Serum metabolite differences between Crohn disease patients and healthy adults

Crohn disease is a chronic, relapsing inflammatory bowel disease that can affect any part of the gut. Serum from patients and from healthy controls of both sexes was profiled by HILIC LC-MS covering small polar metabolites and free fatty acids. The patients were followed over time for disease flares, so their samples span different states of disease activity.

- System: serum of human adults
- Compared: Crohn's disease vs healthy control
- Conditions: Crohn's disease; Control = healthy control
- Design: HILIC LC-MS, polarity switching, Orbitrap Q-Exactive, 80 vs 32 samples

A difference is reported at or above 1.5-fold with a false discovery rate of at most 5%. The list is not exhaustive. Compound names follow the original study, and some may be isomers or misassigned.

Of 280 compounds compared, 2 were higher and 1 lower in “Crohn's disease” than in “Control”.

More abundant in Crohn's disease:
{"metabolite": "Guanosine", "fold": "2.4x", "q": 0.005}
{"metabolite": "FA 22:4", "fold": "2x", "q": 0.004}

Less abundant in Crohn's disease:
{"molecule": "2,6-Dihydroxypyridine", "fold": "1.8x", "q": 0.04}

Few metabolites pass the strict test in this comparison. FA 22:4 (adrenic acid) is an elongation product of arachidonic acid, in line with the broader shift toward fat-derived metabolites in Crohn disease serum. Patient samples mix active and quiescent disease, which may dilute a disease-specific signal.